## mqo – Probable malate:quinone oxidoreductase in Mycolicibacterium smegmatis

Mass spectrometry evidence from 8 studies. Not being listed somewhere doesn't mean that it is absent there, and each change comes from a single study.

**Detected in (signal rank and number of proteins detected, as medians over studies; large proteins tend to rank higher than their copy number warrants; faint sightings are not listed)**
  cultured cells | no. 440 of 2800 (7 studies, 88 to 1700)

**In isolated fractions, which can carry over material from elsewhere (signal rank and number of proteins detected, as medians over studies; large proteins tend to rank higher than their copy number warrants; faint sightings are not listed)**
  cultured cells, soluble fraction | no. 360 of 1600 (1 study)
  cultured cells, ribosomes | no. 670 of 3100 (1 study)

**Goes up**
  heat shock 45 °C for 3 h vs 37 °C, wild type, in Mycolicibacterium smegmatis MC2 155 cultures grown in 7H9 medium: 1.5-fold (n=3)